## Caenorhabditis elegans CELE_Y79H2A.2 (MARVEL domain-containing protein) [Q9U1R9]

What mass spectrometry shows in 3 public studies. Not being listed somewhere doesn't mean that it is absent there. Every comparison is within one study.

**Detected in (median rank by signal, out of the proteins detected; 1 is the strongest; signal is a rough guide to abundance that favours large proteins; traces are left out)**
- whole organism | no. 2200 of 5300 (1 study)

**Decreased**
- ufd-3 mutant vs wild type, in whole Caenorhabditis elegans worms: 4.2× (n=3)

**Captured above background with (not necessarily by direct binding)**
- SUTU-7::TurboID pull-down vs SEC-61.B TurboID control, in streptavidin pull-downs of biotinylated proteins from whole L4/young adult Caenorhabditis elegans MP3 strain: 7.2× (n=3)
- SUTU-7::TurboID pull-down in maco-1 mutant vs SEC-61.B TurboID control, in streptavidin pull-downs of biotinylated proteins from whole L4/young adult Caenorhabditis elegans MP3 strain: 11× (n=3)